# Protein content of wild-type mouse hippocampus [1-318 of 1590]

Hippocampal tissue came from wild-type control mice in a study of mice engineered to overexpress the plasma-membrane sodium/citrate cotransporter SLC13A5 in neurons. Citrate taken up by SLC13A5 can be cleaved in the cytosol to acetyl-CoA, which feeds protein acetylation and lipid synthesis. Proteins were digested with trypsin and quantified with DiLeu isobaric tags.

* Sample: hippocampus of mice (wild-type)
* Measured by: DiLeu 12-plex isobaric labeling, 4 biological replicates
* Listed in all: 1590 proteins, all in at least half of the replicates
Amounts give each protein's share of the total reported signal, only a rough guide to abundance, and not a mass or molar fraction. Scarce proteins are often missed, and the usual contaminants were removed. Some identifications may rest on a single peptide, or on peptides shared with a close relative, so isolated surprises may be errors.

| rank | symbol | abundance (%) |
| --- | --- | --- |
| 1 | Sptan1 | 1 |
| 2 | Sptbn1 | 0.97 |
| 3 | Dync1h1 | 0.87 |
| 4 | Tubb2a | 0.84 |
| 5 | Tuba1b | 0.82 |
| 6 | Cltc | 0.74 |
| 7 | Atp1a3 | 0.63 |
| 8 | Actg1 | 0.59 |
| 9 | Pkm | 0.55 |
| 10 | Nsf | 0.53 |
| 11 | Dnm1 | 0.48 |
| 12 | Syn1 | 0.46 |
| 13 | Map1a | 0.44 |
| 14 | Hspa8 | 0.44 |
| 15 | Ank2 | 0.43 |
| 16 | Dpysl2 | 0.39 |
| 17 | Hk1 | 0.38 |
| 18 | Atp5f1b | 0.38 |
| 19 | Aco2 | 0.37 |
| 20 | Pygb | 0.36 |
| 21 | Hsp90ab1 | 0.36 |
| 22 | Ap2b1 | 0.35 |
| 23 | Mbp | 0.35 |
| 24 | Cnp | 0.35 |
| 25 | Gfap | 0.34 |
| 26 | Ogdh | 0.34 |
| 27 | Ina | 0.34 |
| 28 | Map2 | 0.33 |
| 29 | Eno1 | 0.33 |
| 30 | Aldoa | 0.33 |
| 31 | Cadps | 0.33 |
| 32 | Ap2a1 | 0.32 |
| 33 | Atp6v0a1 | 0.32 |
| 34 | Uba1 | 0.31 |
| 35 | Atp5f1a | 0.3 |
| 36 | Atp2b1 | 0.29 |
| 37 | Ppp3ca | 0.29 |
| 38 | Map1b | 0.28 |
| 39 | Slc25a12 | 0.28 |
| 40 | Camk2a | 0.28 |
| 41 | Synj1 | 0.27 |
| 42 | Cntn1 | 0.27 |
| 43 | Glul | 0.27 |
| 44 | Atp6v1a | 0.27 |
| 45 | Pfkm | 0.27 |
| 46 | Stxbp1 | 0.26 |
| 47 | Got1 | 0.26 |
| 48 | Mdh2 | 0.26 |
| 49 | Glud1 | 0.26 |
| 50 | Immt | 0.26 |
| 51 | Nefm | 0.26 |
| 52 | Rps27a | 0.25 |
| 53 | Plp1 | 0.25 |
| 54 | Tnr | 0.25 |
| 55 | Ckb | 0.25 |
| 56 | Gpd2 | 0.25 |
| 57 | Gapdh | 0.25 |
| 58 | Pdha1 | 0.25 |
| 59 | Ywhaz | 0.25 |
| 60 | Tpi1 | 0.24 |
| 61 | Slc12a5 | 0.24 |
| 62 | Mdh1 | 0.24 |
| 63 | Vdac1 | 0.24 |
| 64 | Ncan | 0.24 |
| 65 | Ckmt1 | 0.24 |
| 66 | Dmxl2 | 0.24 |
| 67 | Plec | 0.24 |
| 68 | Atp6v1b2 | 0.24 |
| 69 | Ndufs1 | 0.24 |
| 70 | Syngap1 | 0.23 |
| 71 | Uqcrc2 | 0.23 |
| 72 | Syt1 | 0.23 |
| 73 | Cntnap1 | 0.23 |
| 74 | Myo5a | 0.23 |
| 75 | Dlg4 | 0.23 |
| 76 | Ncam1 | 0.23 |
| 77 | Hsp90aa1 | 0.23 |
| 78 | Wdr1 | 0.22 |
| 79 | Map6 | 0.22 |
| 80 | Ap2m1 | 0.22 |
| 81 | Crmp1 | 0.22 |
| 82 | Abat | 0.22 |
| 83 | Fasn | 0.21 |
| 84 | Cyfip2 | 0.21 |
| 85 | Aldoc | 0.21 |
| 86 | Bsn | 0.21 |
| 87 | Septin5 | 0.2 |
| 88 | Actr2 | 0.2 |
| 89 | Camk2b | 0.2 |
| 90 | Slc25a4 | 0.2 |
| 91 | Actn1 | 0.2 |
| 92 | Vcp | 0.2 |
| 93 | Myh9 | 0.2 |
| 94 | Uqcrc1 | 0.2 |
| 95 | Gpi | 0.2 |
| 96 | Vsnl1 | 0.2 |
| 97 | Atp1a1 | 0.19 |
| 98 | Hspa4 | 0.19 |
| 99 | Sdhb | 0.19 |
| 100 | Fscn1 | 0.19 |
| 101 | Ppp2r1a | 0.19 |
| 102 | Ncdn | 0.19 |
| 103 | Sdha | 0.19 |
| 104 | Prkcg | 0.19 |
| 105 | Nefl | 0.19 |
| 106 | Atp1a2 | 0.19 |
| 107 | Atp6v1c1 | 0.19 |
| 108 | Dld | 0.19 |
| 109 | Idh3a | 0.19 |
| 110 | Gls | 0.19 |
| 111 | Sh3gl2 | 0.18 |
| 112 | Atp2a2 | 0.18 |
| 113 | Tubb4b | 0.18 |
| 114 | Syn2 | 0.18 |
| 115 | Dnm1l | 0.17 |
| 116 | Got2 | 0.17 |
| 117 | Nptn | 0.17 |
| 118 | Pgam1 | 0.17 |
| 119 | Wdr7 | 0.17 |
| 120 | Hbb-b1 | 0.17 |
| 121 | Gnb1 | 0.17 |
| 122 | Crym | 0.17 |
| 123 | Eef2 | 0.17 |
| 124 | Nckap1 | 0.17 |
| 125 | Lsamp | 0.17 |
| 126 | Nrcam | 0.17 |
| 127 | Add1 | 0.16 |
| 128 | Ap2a2 | 0.16 |
| 129 | Pacsin1 | 0.16 |
| 130 | Ldhb | 0.16 |
| 131 | Mapk1 | 0.16 |
| 132 | Pgk1 | 0.16 |
| 133 | Ppp2ca | 0.16 |
| 134 | Arpc2 | 0.16 |
| 135 | Eef1a1 | 0.16 |
| 136 | Pdia3 | 0.16 |
| 137 | Gstm1 | 0.16 |
| 138 | Epb41l1 | 0.16 |
| 139 | Tufm | 0.16 |
| 140 | Hnrnpa2b1 | 0.16 |
| 141 | Dbn1 | 0.16 |
| 142 | Pdhb | 0.15 |
| 143 | Camk2d | 0.15 |
| 144 | Ldha | 0.15 |
| 145 | Cox4i1 | 0.15 |
| 146 | Tkt | 0.15 |
| 147 | Acsl6 | 0.15 |
| 148 | Gpm6a | 0.15 |
| 149 | Vdac2 | 0.15 |
| 150 | Napb | 0.15 |
| 151 | Sirpa | 0.15 |
| 152 | Capza2 | 0.15 |
| 153 | Atp6v1h | 0.15 |
| 154 | Pfkp | 0.15 |
| 155 | Dpysl4 | 0.15 |
| 156 | Hnrnpk | 0.15 |
| 157 | Sv2b | 0.15 |
| 158 | Dpp6 | 0.15 |
| 159 | Rtn1 | 0.15 |
| 160 | Hpca | 0.14 |
| 161 | Gda | 0.14 |
| 162 | Epb41l3 | 0.14 |
| 163 | Hapln1 | 0.14 |
| 164 | Hspa4l | 0.14 |
| 165 | Gnao1 | 0.14 |
| 166 | Hsp90b1 | 0.14 |
| 167 | Gdi1 | 0.14 |
| 168 | Hspa12a | 0.14 |
| 169 | Npepps | 0.14 |
| 170 | Apoe | 0.14 |
| 171 | Idh2 | 0.14 |
| 172 | Cct4 | 0.14 |
| 173 | Coro1a | 0.14 |
| 174 | Cct2 | 0.14 |
| 175 | Atp6v1e1 | 0.14 |
| 176 | Rab2a | 0.14 |
| 177 | Hnrnpu | 0.14 |
| 178 | Tppp | 0.14 |
| 179 | Rpl3 | 0.14 |
| 180 | Calm3 | 0.14 |
| 181 | Acaa2 | 0.14 |
| 182 | Sirt2 | 0.14 |
| 183 | Cs | 0.14 |
| 184 | Srcin1 | 0.14 |
| 185 | Slc1a2 | 0.14 |
| 186 | Sucla2 | 0.14 |
| 187 | Eef1g | 0.14 |
| 188 | Rps4x | 0.13 |
| 189 | Acly | 0.13 |
| 190 | Bin1 | 0.13 |
| 191 | Pgm1 | 0.13 |
| 192 | Snap91 | 0.13 |
| 193 | Eif4a2 | 0.13 |
| 194 | Hspd1 | 0.13 |
| 195 | Rac1 | 0.13 |
| 196 | Slc25a5 | 0.13 |
| 197 | Stx1b | 0.13 |
| 198 | Acat1 | 0.13 |
| 199 | Atp6v0d1 | 0.13 |
| 200 | Vps35 | 0.13 |
| 201 | Hba | 0.13 |
| 202 | Pc | 0.13 |
| 203 | Snap25 | 0.13 |
| 204 | Ppp1cb | 0.13 |
| 205 | Gatd3 | 0.13 |
| 206 | Pitpna | 0.13 |
| 207 | Ndufv1 | 0.13 |
| 208 | Cpne6 | 0.13 |
| 209 | Vcan | 0.13 |
| 210 | Atp1b1 | 0.13 |
| 211 | Gria2 | 0.13 |
| 212 | Phb2 | 0.13 |
| 213 | Atp6v1d | 0.13 |
| 214 | Suclg1 | 0.13 |
| 215 | Plcb1 | 0.13 |
| 216 | Dpysl5 | 0.13 |
| 217 | Ran | 0.13 |
| 218 | Cox5b | 0.13 |
| 219 | Cct6a | 0.13 |
| 220 | Mapt | 0.13 |
| 221 | Ddah1 | 0.13 |
| 222 | Hspa5 | 0.13 |
| 223 | Nme1 | 0.12 |
| 224 | Bcan | 0.12 |
| 225 | Ca2 | 0.12 |
| 226 | Septin7 | 0.12 |
| 227 | Actr3 | 0.12 |
| 228 | Cap1 | 0.12 |
| 229 | Mtch2 | 0.12 |
| 230 | Nfasc | 0.12 |
| 231 | Sfxn3 | 0.12 |
| 232 | Atp8a1 | 0.12 |
| 233 | Anxa6 | 0.12 |
| 234 | Camkv | 0.12 |
| 235 | Amph | 0.12 |
| 236 | Slc17a7 | 0.12 |
| 237 | Calr | 0.12 |
| 238 | Vim | 0.12 |
| 239 | Prkcb | 0.12 |
| 240 | Otub1 | 0.12 |
| 241 | Hspa9 | 0.12 |
| 242 | Slc25a11 | 0.12 |
| 243 | Sv2a | 0.12 |
| 244 | Ywhae | 0.12 |
| 245 | Sod2 | 0.12 |
| 246 | Aak1 | 0.12 |
| 247 | Slc25a3 | 0.12 |
| 248 | Dnajc6 | 0.11 |
| 249 | Fh | 0.11 |
| 250 | Arf1 | 0.11 |
| 251 | Hnrnpl | 0.11 |
| 252 | Gprin1 | 0.11 |
| 253 | Coro2b | 0.11 |
| 254 | Rab14 | 0.11 |
| 255 | Pebp1 | 0.11 |
| 256 | Hsph1 | 0.11 |
| 257 | Add2 | 0.11 |
| 258 | Stip1 | 0.11 |
| 259 | Ndufa9 | 0.11 |
| 260 | Phyhip | 0.11 |
| 261 | Park7 | 0.11 |
| 262 | Dnm3 | 0.11 |
| 263 | Ppia | 0.11 |
| 264 | Cycs | 0.11 |
| 265 | Matr3 | 0.11 |
| 266 | Hnrnph1 | 0.11 |
| 267 | Ndufs2 | 0.11 |
| 268 | Ctnnb1 | 0.11 |
| 269 | Tubb3 | 0.11 |
| 270 | Mog | 0.1 |
| 271 | Pgm2l1 | 0.1 |
| 272 | Napg | 0.1 |
| 273 | Dpysl3 | 0.1 |
| 274 | Rab7a | 0.1 |
| 275 | Dlat | 0.1 |
| 276 | Gnaz | 0.1 |
| 277 | Hras | 0.1 |
| 278 | Cand1 | 0.1 |
| 279 | Wasf1 | 0.1 |
| 280 | Eno2 | 0.1 |
| 281 | Coro1c | 0.1 |
| 282 | Nt5dc3 | 0.1 |
| 283 | Oxr1 | 0.1 |
| 284 | Atp2b2 | 0.1 |
| 285 | Hspe1 | 0.1 |
| 286 | Cct8 | 0.099 |
| 287 | Sod1 | 0.099 |
| 288 | Psat1 | 0.098 |
| 289 | Atp1b2 | 0.098 |
| 290 | Lancl2 | 0.098 |
| 291 | H4c1 | 0.097 |
| 292 | Slc3a2 | 0.097 |
| 293 | Slc25a22 | 0.097 |
| 294 | Mag | 0.096 |
| 295 | Ndrg2 | 0.096 |
| 296 | Rab3a | 0.096 |
| 297 | Basp1 | 0.096 |
| 298 | Gstm5 | 0.095 |
| 299 | Hadha | 0.095 |
| 300 | Ndufa12 | 0.095 |
| 301 | Idh3g | 0.095 |
| 302 | Ddx5 | 0.094 |
| 303 | Tuba4a | 0.093 |
| 304 | Fkbp1a | 0.092 |
| 305 | Thy1 | 0.092 |
| 306 | Pfn2 | 0.092 |
| 307 | Psip1 | 0.092 |
| 308 | Echs1 | 0.092 |
| 309 | Tomm70 | 0.092 |
| 310 | Taldo1 | 0.092 |
| 311 | Vdac3 | 0.092 |
| 312 | Icam5 | 0.091 |
| 313 | Gnaq | 0.091 |
| 314 | Lancl1 | 0.091 |
| 315 | Rph3a | 0.091 |
| 316 | Ptprz1 | 0.09 |
| 317 | Gsta4 | 0.09 |
| 318 | Cfl1 | 0.09 |

Spectrins, tubulins, dynein and clathrin heavy chains top the list, together with synaptic vesicle proteins such as NSF, dynamin-1 and synapsin-1. Glial proteins are well represented: astrocytic GFAP and glutamine synthetase, and the oligodendrocyte and myelin proteins CNP and myelin basic protein.